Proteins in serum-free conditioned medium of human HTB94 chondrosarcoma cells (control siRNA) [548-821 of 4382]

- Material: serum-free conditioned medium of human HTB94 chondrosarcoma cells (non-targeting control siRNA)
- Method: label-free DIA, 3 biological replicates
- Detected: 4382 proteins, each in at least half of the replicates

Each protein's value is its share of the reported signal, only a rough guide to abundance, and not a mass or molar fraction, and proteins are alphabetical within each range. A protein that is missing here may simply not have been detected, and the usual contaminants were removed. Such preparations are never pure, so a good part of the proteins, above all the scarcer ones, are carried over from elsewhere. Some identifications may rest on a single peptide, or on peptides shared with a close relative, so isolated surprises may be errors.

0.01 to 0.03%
- 3-ketoacyl-CoA thiolase, mitochondrial (ACAA2)  annotated in: mitochondrion
- Arf-GAP with coiled-coil, ANK repeat and PH domain-containing protein 1 (ACAP1)  annotated in: recycling endosome membrane
- Acetyl-CoA acetyltransferase, mitochondrial (ACAT1)  annotated in: mitochondrion
- Acetyl-CoA acetyltransferase, cytosolic (ACAT2)  annotated in: cytoplasm and cytosol
- Aconitate hydratase, mitochondrial (ACO2)  annotated in: mitochondrion
- Beta-actin-like protein 2 (ACTBL2)  annotated in: cytoplasm and cytoskeleton
- Actin-like protein 6A (ACTL6A)  annotated in: nucleus
- Alpha-actinin-2 (ACTN2)  annotated in: cytoplasm and myofibril
- Disintegrin and metalloproteinase domain-containing protein 15 (ADAM15)  annotated in: endomembrane system and cell junction
- Disintegrin and metalloproteinase domain-containing protein 17 (ADAM17)  annotated in: cell membrane
- Adipose-secreted signaling protein (ADISSP)  annotated in: secreted
- Adenylosuccinate synthetase isozyme 2 (ADSS2)  annotated in: cytoplasm and mitochondrion
- Protein AHNAK2 (AHNAK2)  annotated in: nucleus
- 4-trimethylaminobutyraldehyde dehydrogenase (ALDH9A1)  annotated in: cytoplasm and cytosol
- Acidic leucine-rich nuclear phosphoprotein 32 family member E (ANP32E)  annotated in: cytoplasm and nucleus
- AP-1 complex subunit gamma-1 (AP1G1)  annotated in: Golgi and cytoplasmic vesicle
- AP-2 complex subunit beta (AP2B1)  annotated in: cell membrane and membrane
- AP-2 complex subunit sigma (AP2S1)  annotated in: cell membrane and membrane
- Acylamino-acid-releasing enzyme (APEH)  annotated in: cytoplasm
- Apoptosis inhibitor 5 (API5)  annotated in: nucleus and cytoplasm
- ADP-ribosylation factor 1 (ARF1)  annotated in: Golgi and synapse
- Actin-related protein 2/3 complex subunit 2 (ARPC2)  annotated in: cytoplasm and cytoskeleton
- Actin-related protein 2/3 complex subunit 5 (ARPC5)  annotated in: cytoplasm and cytoskeleton
- Argininosuccinate lyase (ASL)
- ATP synthase F(1) complex subunit beta, mitochondrial (ATP5F1B)  annotated in: mitochondrion
- Beta-1,4-galactosyltransferase 1 (B4GALT1)  annotated in: Golgi and cell membrane
- Barrier-to-autointegration factor (BANF1)  annotated in: nucleus and chromosome
- Mitotic checkpoint protein BUB3 (BUB3)  annotated in: nucleus and chromosome
- eIF5-mimic protein 1 (BZW2)  annotated in: cytoplasm
- Complement C1s subcomponent (C1S)  annotated in: secreted and cell surface
- Complement C4-B (C4B)  annotated in: secreted and synapse
- Macrophage-capping protein (CAPG)  annotated in: nucleus and cytoplasm
- F-actin-capping protein subunit alpha-2 (CAPZA2)
- Peripheral plasma membrane protein CASK (CASK)  annotated in: nucleus and cytoplasm
- Caspase-8 (CASP8)  annotated in: cytoplasm and nucleus
- Chromobox protein homolog 3 (CBX3)  annotated in: nucleus
- CCN family member 2 (CCN2)  annotated in: secreted and extracellular space
- CCN family member 3 (CCN3)  annotated in: secreted and cytoplasm
- CD59 glycoprotein (CD59)  annotated in: cell membrane and secreted
- Cadherin-13 (CDH13)  annotated in: cell membrane and cytoplasm
- Chitinase-3-like protein 1 (CHI3L1)  annotated in: secreted and extracellular space
- Calsyntenin-3 (CLSTN3)  annotated in: postsynaptic cell membrane and endoplasmic reticulum
- Collagen alpha-1(XVI) chain (COL16A1)  annotated in: secreted and extracellular space
- Collagen alpha-1(VII) chain (COL7A1)  annotated in: secreted and extracellular space
- Collagen alpha-1(VIII) chain (COL8A1)  annotated in: secreted and extracellular space
- Coatomer subunit beta (COPB1)  annotated in: cytoplasm and Golgi
- Coatomer subunit beta' (COPB2)  annotated in: cytoplasm and cytosol
- Coatomer subunit epsilon (COPE)  annotated in: cytoplasm and Golgi
- COP9 signalosome complex subunit 4 (COPS4)  annotated in: cytoplasm and nucleus
- Coatomer subunit zeta-1 (COPZ1)  annotated in: cytoplasm and Golgi
- Coronin-1B (CORO1B)  annotated in: cytoplasm and cytoskeleton
- Cytochrome c oxidase subunit 5B, mitochondrial (COX5B)  annotated in: mitochondrion
- Cysteine and glycine-rich protein 1 (CSRP1)  annotated in: nucleus
- Di-N-acetylchitobiase (CTBS)  annotated in: lysosome
- Lysosomal protective protein (CTSA)  annotated in: lysosome
- Cathepsin Z (CTSZ)  annotated in: lysosome
- Aspartate--tRNA ligase, cytoplasmic (DARS1)  annotated in: cytoplasm and cytosol
- Drebrin-like protein (DBNL)  annotated in: cytoplasm and cytoskeleton
- dCTP pyrophosphatase 1 (DCTPP1)  annotated in: mitochondrion and nucleus
- N(G),N(G)-dimethylarginine dimethylaminohydrolase 1 (DDAH1)
- Nucleolar RNA helicase 2 (DDX21)  annotated in: nucleus and nucleolus
- ATP-dependent RNA helicase DHX15 (DHX15)  annotated in: nucleus and nucleolus
- ATP-dependent RNA helicase A (DHX9)  annotated in: nucleus and nucleoplasm
- Endothelial differentiation-related factor 1 (EDF1)  annotated in: cytoplasm and nucleus
- EGF-containing fibulin-like extracellular matrix protein 2 (EFEMP2)  annotated in: secreted and extracellular space
- EF-hand domain-containing protein D2 (EFHD2)  annotated in: membrane raft
- Ephrin-A1 (EFNA1)  annotated in: cell membrane and secreted
- Eukaryotic translation initiation factor 2A (EIF2A)
- Eukaryotic translation initiation factor 2 subunit 1 (EIF2S1)  annotated in: cytoplasm and stress granule
- Eukaryotic translation initiation factor 2 subunit 3 (EIF2S3)  annotated in: cytoplasm and cytosol
- Eukaryotic translation initiation factor 3 subunit A (EIF3A)  annotated in: cytoplasm
- Eukaryotic translation initiation factor 3 subunit B (EIF3B)  annotated in: cytoplasm and stress granule
- Eukaryotic translation initiation factor 3 subunit D (EIF3D)  annotated in: cytoplasm
- Eukaryotic translation initiation factor 3 subunit E (EIF3E)  annotated in: cytoplasm and nucleus
- Eukaryotic translation initiation factor 3 subunit F (EIF3F)  annotated in: cytoplasm
- Eukaryotic translation initiation factor 3 subunit G (EIF3G)  annotated in: cytoplasm and nucleus
- Eukaryotic translation initiation factor 3 subunit I (EIF3I)  annotated in: cytoplasm
- Eukaryotic translation initiation factor 4E (EIF4E)  annotated in: cytoplasm and p-body
- Eukaryotic translation initiation factor 4 gamma 1 (EIF4G1)  annotated in: cytoplasm and nucleus
- Elongin-B (ELOB)  annotated in: nucleus
- EMILIN-1 (EMILIN1)  annotated in: secreted and extracellular space
- S-formylglutathione hydrolase (ESD)  annotated in: cytoplasm and cytoplasmic vesicle
- Electron transfer flavoprotein subunit beta (ETFB)  annotated in: mitochondrion
- Exostosin-like 2 (EXTL2)  annotated in: endoplasmic reticulum and secreted
- Fumarylacetoacetase (FAH)
- Flap endonuclease 1 (FEN1)  annotated in: nucleus and nucleolus
- Far upstream element-binding protein 1 (FUBP1)  annotated in: nucleus
- Tissue alpha-L-fucosidase (FUCA1)  annotated in: lysosome
- G antigen 12B/C/D/E (GAGE12B/GAGE12H/GAGE12J/…)
- Neutral alpha-glucosidase AB (GANAB)  annotated in: endoplasmic reticulum and Golgi
- Trifunctional purine biosynthetic protein adenosine-3 (GART)
- Growth arrest-specific protein 6 (GAS6)  annotated in: secreted
- Lysosomal acid glucosylceramidase (GBA1)  annotated in: lysosome
- Rab GDP dissociation inhibitor alpha (GDI1)  annotated in: cytoplasm and Golgi
- Gamma-glutamylcyclotransferase (GGCT)
- Glyoxalase domain-containing protein 4 (GLOD4)  annotated in: mitochondrion
- Guanine nucleotide-binding protein G(I)/G(S)/G(T) subunit beta-1 (GNB1)
- Glucosamine-6-phosphate deaminase 1 (GNPDA1)  annotated in: cytoplasm
- N-acetylglucosamine-1-phosphotransferase subunit gamma (GNPTG)  annotated in: secreted and Golgi
- N-acetylglucosamine-6-sulfatase (GNS)  annotated in: lysosome
- Glutathione reductase, mitochondrial (GSR)  annotated in: mitochondrion and cytoplasm
- Glutathione synthetase (GSS)
- Hydroxyacyl-coenzyme A dehydrogenase, mitochondrial (HADH)  annotated in: mitochondrion
- Haloacid dehalogenase-like hydrolase domain-containing protein 2 (HDHD2)
- Adenosine 5'-monophosphoramidase HINT1 (HINT1)  annotated in: cytoplasm and nucleus
- Hexokinase-1 (HK1)  annotated in: mitochondrion and cytoplasm
- High mobility group protein HMGI-C (HMGA2)  annotated in: nucleus
- Heterogeneous nuclear ribonucleoprotein A3 (HNRNPA3)  annotated in: nucleus
- Heterogeneous nuclear ribonucleoprotein D-like (HNRNPDL)  annotated in: nucleus and cytoplasm
- Heterogeneous nuclear ribonucleoprotein F (HNRNPF)  annotated in: nucleus and nucleoplasm
- Heterogeneous nuclear ribonucleoprotein M (HNRNPM)  annotated in: nucleus and nucleolus
- Heparan sulfate glucosamine 3-O-sulfotransferase 3A1 (HS3ST3A1)  annotated in: Golgi
- Hypoxia up-regulated protein 1 (HYOU1)  annotated in: endoplasmic reticulum
- Isoleucine--tRNA ligase, cytoplasmic (IARS1)  annotated in: cytoplasm and cytosol
- Iduronate 2-sulfatase (IDS)  annotated in: lysosome
- Cation-independent mannose-6-phosphate receptor (IGF2R)  annotated in: Golgi and endosome membrane
- Inosine-5'-monophosphate dehydrogenase 1 (IMPDH1)  annotated in: cytoplasm and nucleus
- Integral membrane protein 2B (ITM2B)  annotated in: Golgi and cell membrane
- Dyslexia-associated protein KIAA0319-like protein (KIAA0319L)  annotated in: cytoplasmic granule membrane and Golgi
- Laminin subunit alpha-5 (LAMA5)  annotated in: secreted and extracellular space
- Laminin subunit beta-1 (LAMB1)  annotated in: secreted and extracellular space
- Laminin subunit gamma-1 (LAMC1)  annotated in: secreted and extracellular space
- Legumain (LGMN)  annotated in: lysosome
- Lamin-B1 (LMNB1)  annotated in: nucleus
- Lamin-B2 (LMNB2)  annotated in: nucleus
- Lysyl oxidase homolog 3 (LOXL3)  annotated in: secreted and extracellular space
- U6 snRNA-associated Sm-like protein LSm4 (LSM4)  annotated in: nucleus
- Acyl-protein thioesterase 1 (LYPLA1)  annotated in: cytoplasm and cell membrane
- Acyl-protein thioesterase 2 (LYPLA2)  annotated in: cytoplasm
- Core histone macro-H2A.1 (MACROH2A1)  annotated in: nucleus and chromosome
- Protein mago nashi homolog (MAGOH)  annotated in: nucleus and cytoplasm
- Alpha-mannosidase 2 (MAN2A1)  annotated in: Golgi
- Beta-mannosidase (MANBA)  annotated in: lysosome
- Microtubule-associated protein RP/EB family member 1 (MAPRE1)  annotated in: cytoplasm and cytoskeleton
- Methionine adenosyltransferase 2 subunit beta (MAT2B)
- DNA replication licensing factor MCM2 (MCM2)  annotated in: nucleus and chromosome
- Alpha-1,6-mannosylglycoprotein 6-beta-N-acetylglucosaminyltransferase A (MGAT5)  annotated in: Golgi and secreted
- Large ribosomal subunit protein bL12m (MRPL12)  annotated in: mitochondrion
- mRNA turnover protein 4 homolog (MRTO4)  annotated in: nucleus and nucleolus
- Matrix remodeling-associated protein 8 (MXRA8)  annotated in: cell membrane and cell junction
- N-alpha-acetyltransferase 50 (NAA50)  annotated in: cytoplasm and nucleus
- Alpha-N-acetylgalactosaminidase (NAGA)  annotated in: lysosome
- NAD(P)H-hydrate epimerase (NAXE)  annotated in: mitochondrion and secreted
- Neural cell adhesion molecule 1 (NCAM1)  annotated in: cell membrane and secreted
- Protein NDRG1 (NDRG1)  annotated in: cytoplasm and cytosol
- Neogenin (NEO1)  annotated in: cell membrane
- Sialidase-1 (NEU1)  annotated in: lysosome and cell membrane
- Protein Niban 2 (NIBAN2)  annotated in: cytoplasm and cytosol
- Omega-amidase NIT2 (NIT2)  annotated in: cytoplasm
- Nucleolar and coiled-body phosphoprotein 1 (NOLC1)  annotated in: nucleus and nucleolus
- Nucleoplasmin-3 (NPM3)  annotated in: nucleus and nucleolus
- Cleavage and polyadenylation specificity factor subunit 5 (NUDT21)  annotated in: nucleus and cytoplasm
- Nucleoporin Nup37 (NUP37)  annotated in: chromosome and centromere
- Ubiquitin thioesterase OTUB1 (OTUB1)  annotated in: cytoplasm
- Protein disulfide-isomerase (P4HB)  annotated in: endoplasmic reticulum and melanosome
- Polyadenylate-binding protein 2 (PABPN1)  annotated in: nucleus and cytoplasm
- Platelet-activating factor acetylhydrolase IB subunit alpha1 (PAFAH1B3)  annotated in: cytoplasm
- Serine/threonine-protein kinase PAK 4 (PAK4)  annotated in: cytoplasm
- Poly [ADP-ribose] polymerase 1 (PARP1)  annotated in: chromosome and nucleus
- PEST proteolytic signal-containing nuclear protein (PCNP)  annotated in: nucleus
- 28 kDa heat- and acid-stable phosphoprotein (PDAP1)
- Programmed cell death protein 5 (PDCD5)
- Platelet-derived growth factor subunit B (PDGFB)  annotated in: secreted
- Protein disulfide-isomerase A6 (PDIA6)  annotated in: endoplasmic reticulum and cell membrane
- Pyridoxal kinase (PDXK)  annotated in: cytoplasm and cytosol
- Xaa-Pro dipeptidase (PEPD)
- Phosphatidylinositol transfer protein beta isoform (PITPNB)  annotated in: Golgi and endoplasmic reticulum
- Perilipin-3 (PLIN3)  annotated in: lipid droplet and endosome membrane
- Plastin-3 (PLS3)  annotated in: cytoplasm
- Peptidyl-prolyl cis-trans isomerase C (PPIC)  annotated in: cytoplasm
- Protein phosphatase 1G (PPM1G)  annotated in: cytoplasm and membrane
- Serine/threonine-protein phosphatase PP1-beta catalytic subunit (PPP1CB)  annotated in: cytoplasm and nucleus
- Protein phosphatase 1 regulatory subunit 14B (PPP1R14B)  annotated in: cytoplasm
- Glucosidase 2 subunit beta (PRKCSH)  annotated in: endoplasmic reticulum
- Protein arginine N-methyltransferase 1 (PRMT1)  annotated in: nucleus and nucleoplasm
- Ribose-phosphate pyrophosphokinase 1 (PRPS1)
- Proteasome subunit beta type-3 (PSMB3)  annotated in: cytoplasm and nucleus
- Proteasome subunit beta type-5 (PSMB5)  annotated in: cytoplasm and nucleus
- 26S proteasome regulatory subunit 6A (PSMC3)  annotated in: cytoplasm and nucleus
- Proteasome activator complex subunit 3 (PSME3)  annotated in: nucleus and cytoplasm
- Prostaglandin E synthase 3 (PTGES3)  annotated in: cytoplasm
- Receptor-type tyrosine-protein phosphatase gamma (PTPRG)  annotated in: membrane
- Poly(U)-binding-splicing factor PUF60 (PUF60)  annotated in: nucleus
- Ras-related protein Rab-33B (RAB33B)  annotated in: Golgi and preautophagosomal structure membrane
- Ras-related protein Rab-35 (RAB35)  annotated in: cell membrane and membrane
- Ras-related protein Rab-7a (RAB7A)  annotated in: cytoplasmic vesicle and phagosome membrane
- Histone-binding protein RBBP4 (RBBP4)  annotated in: nucleus and chromosome
- RNA-binding protein 3 (RBM3)  annotated in: nucleus and cytoplasm
- RNA-binding protein 8A (RBM8A)  annotated in: nucleus and cytoplasm
- Large ribosomal subunit protein uL16 (RPL10)  annotated in: cytoplasm
- Large ribosomal subunit protein uL5 (RPL11)  annotated in: nucleus and nucleolus
- Large ribosomal subunit protein uL22 (RPL17)  annotated in: cytoplasm
- Large ribosomal subunit protein eL18 (RPL18)  annotated in: cytoplasm and cytosol
- Large ribosomal subunit protein eL20 (RPL18A)  annotated in: cytoplasm
- Large ribosomal subunit protein eL19 (RPL19)  annotated in: cytoplasm
- Large ribosomal subunit protein uL23 (RPL23A)  annotated in: cytoplasm and nucleus
- Large ribosomal subunit protein eL31 (RPL31)  annotated in: cytoplasm
- Large ribosomal subunit protein eL32 (RPL32)  annotated in: cytoplasm
- Large ribosomal subunit protein eL34 (RPL34)  annotated in: cytoplasm and cytosol
- Large ribosomal subunit protein eL36 (RPL36)  annotated in: cytoplasm and cytosol
- Large ribosomal subunit protein uL2 (RPL8)  annotated in: cytoplasm
- Large ribosomal subunit protein uL6 (RPL9)  annotated in: cytoplasm
- Small ribosomal subunit protein eS10 (RPS10)  annotated in: cytoplasm and nucleus
- Small ribosomal subunit protein uS17 (RPS11)  annotated in: cytoplasm and nucleus
- Small ribosomal subunit protein uS15 (RPS13)  annotated in: cytoplasm and nucleus
- Small ribosomal subunit protein uS8 (RPS15A)  annotated in: cytoplasm and nucleus
- Small ribosomal subunit protein uS12 (RPS23)  annotated in: cytoplasm and cytosol
- Small ribosomal subunit protein eS4, X isoform (RPS4X)  annotated in: cytoplasm and nucleus
- Small ribosomal subunit protein eS7 (RPS7)  annotated in: cytoplasm and cytoskeleton
- Reticulon-4 (RTN4)  annotated in: endoplasmic reticulum and cell membrane
- RuvB-like 2 (RUVBL2)  annotated in: nucleus and nucleoplasm
- Protein S100-A13 (S100A13)  annotated in: cytoplasm and secreted
- Protein S100-A16 (S100A16)  annotated in: nucleus and nucleolus
- Scaffold attachment factor B1 (SAFB)  annotated in: nucleus
- 45 kDa calcium-binding protein (SDF4)  annotated in: Golgi and cytoplasm
- Vesicle-trafficking protein SEC22b (SEC22B)  annotated in: endoplasmic reticulum and Golgi
- Protein transport protein Sec31A (SEC31A)  annotated in: cytoplasm and cytoplasmic vesicle
- Septin-11 (SEPTIN11)  annotated in: cytoplasm and cytoskeleton
- Septin-2 (SEPTIN2)  annotated in: cytoplasm and cytoskeleton
- Septin-7 (SEPTIN7)  annotated in: cytoplasm and chromosome
- Splicing factor 1 (SF1)  annotated in: nucleus
- Splicing factor 3A subunit 1 (SF3A1)  annotated in: nucleus
- Splicing factor 3B subunit 2 (SF3B2)  annotated in: nucleus
- U5 small nuclear ribonucleoprotein 200 kDa helicase (SNRNP200)  annotated in: nucleus
- U1 small nuclear ribonucleoprotein 70 kDa (SNRNP70)  annotated in: nucleus and nucleoplasm
- U1 small nuclear ribonucleoprotein A (SNRPA)  annotated in: nucleus
- NHP2-like protein 1 (SNU13)  annotated in: nucleus and nucleolus
- Superoxide dismutase [Mn], mitochondrial (SOD2)  annotated in: mitochondrion
- Spectrin alpha chain, non-erythrocytic 1 (SPTAN1)  annotated in: cytoplasm and cytoskeleton
- Spectrin beta chain, non-erythrocytic 1 (SPTBN1)  annotated in: cytoplasm and cytoskeleton
- Spermidine synthase (SRM)
- Signal recognition particle 9 kDa protein (SRP9)  annotated in: cytoplasm
- Sushi repeat-containing protein SRPX2 (SRPX2)  annotated in: secreted and cytoplasm
- Serine/arginine-rich splicing factor 6 (SRSF6)  annotated in: nucleus
- Serine/arginine-rich splicing factor 7 (SRSF7)  annotated in: nucleus and cytoplasm
- FACT complex subunit SSRP1 (SSRP1)  annotated in: nucleus and nucleolus
- Stanniocalcin-1 (STC1)  annotated in: secreted
- Protein SGT1 homolog (SUGT1)  annotated in: cytoplasm and nucleus
- FACT complex subunit SPT16 (SUPT16H)  annotated in: nucleus and chromosome
- Sushi domain-containing protein 5 (SUSD5)  annotated in: membrane
- Nesprin-1 (SYNE1)  annotated in: nucleus and cytoplasm
- Threonine--tRNA ligase 1, cytoplasmic (TARS1)  annotated in: cytoplasm
- F-box-like/WD repeat-containing protein TBL1XR1 (TBL1XR1)  annotated in: nucleus
- Protein TFG (TFG)  annotated in: endoplasmic reticulum
- Thrombospondin-3 (THBS3)
- Mitochondrial import inner membrane translocase subunit Tim13 (TIMM13)  annotated in: mitochondrion
- Mitochondrial import inner membrane translocase subunit Tim8 A (TIMM8A)  annotated in: mitochondrion
- Tolloid-like protein 1 (TLL1)  annotated in: secreted
- Tumor protein D54 (TPD52L2)
- Transformer-2 protein homolog beta (TRA2B)  annotated in: nucleus
- Heat shock protein 75 kDa, mitochondrial (TRAP1)  annotated in: mitochondrion
- Transcription intermediary factor 1-beta (TRIM28)  annotated in: nucleus
- Elongation factor Tu, mitochondrial (TUFM)  annotated in: mitochondrion
- Twinfilin-1 (TWF1)  annotated in: cytoplasm and cytoskeleton
- Twinfilin-2 (TWF2)  annotated in: cytoplasm and cytoskeleton
- Thioredoxin-like protein 1 (TXNL1)  annotated in: cytoplasm and nucleus
- UDP-N-acetylhexosamine pyrophosphorylase (UAP1)  annotated in: cytoplasm and cytosol
- SUMO-conjugating enzyme UBC9 (UBE2I)  annotated in: nucleus and cytoplasm
- Ubiquitin-conjugating enzyme E2 K (UBE2K)  annotated in: cytoplasm
- NEDD8-conjugating enzyme Ubc12 (UBE2M)
- Ubiquitin carboxyl-terminal hydrolase isozyme L3 (UCHL3)  annotated in: cytoplasm
- Ubiquitin recognition factor in ER-associated degradation protein 1 (UFD1)  annotated in: nucleus and cytoplasm
- Uroporphyrinogen decarboxylase (UROD)  annotated in: cytoplasm and cytosol
- Ubiquitin carboxyl-terminal hydrolase 5 (USP5)  annotated in: cytoplasm and stress granule
- Valine--tRNA ligase (VARS1)
- Vasodilator-stimulated phosphoprotein (VASP)  annotated in: cytoplasm and cytoskeleton
- Synaptic vesicle membrane protein VAT-1 homolog (VAT1)  annotated in: cytoplasm and mitochondrion
- Vascular endothelial growth factor C (VEGFC)  annotated in: secreted
- Vacuolar protein sorting-associated protein VTA1 homolog (VTA1)  annotated in: cytoplasm and endosome membrane
- Exportin-1 (XPO1)  annotated in: cytoplasm and nucleus
- Exportin-T (XPOT)  annotated in: nucleus and cytoplasm
- Xylosyltransferase 2 (XYLT2)  annotated in: Golgi and secreted
- Tyrosine--tRNA ligase, cytoplasmic (YARS1)  annotated in: cytoplasm and nucleus
- Zyxin (ZYX)  annotated in: cytoplasm and cytoskeleton